# RNA-binding protein, putative (PF3D7_1360900.1) in Plasmodium falciparum

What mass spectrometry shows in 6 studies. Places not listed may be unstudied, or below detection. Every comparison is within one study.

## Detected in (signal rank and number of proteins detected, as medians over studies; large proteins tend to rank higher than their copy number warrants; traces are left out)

gametocytes [rank 320 of 4300 (1 study)]
cultured cells [rank 380 of 3800 (2 studies, 290 to 470)]
asexual blood stage (Plasmodium falciparum with Homo sapiens) [rank 550 of 5900 (1 study)]
stage V gametocytes [rank 640 of 2300 (1 study)]

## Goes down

GD1 knockout vs wild type, day 5 — Plasmodium falciparum gametocytes in cultured human red blood cells — 1.9-fold (n=5)

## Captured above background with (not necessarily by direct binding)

Md1-TurboID with biotin vs untagged wild type — streptavidin pull-downs from Plasmodium falciparum NF54 gametocytes — 6.6-fold (n=3)
PfSAMS-GFP-BirA pull-down vs wild-type NF54 control pull-down — streptavidin pull-downs from schizont-stage Plasmodium falciparum NF54 parasites cultured in human erythrocytes — quantified only in PfSAMS BioID (n=3)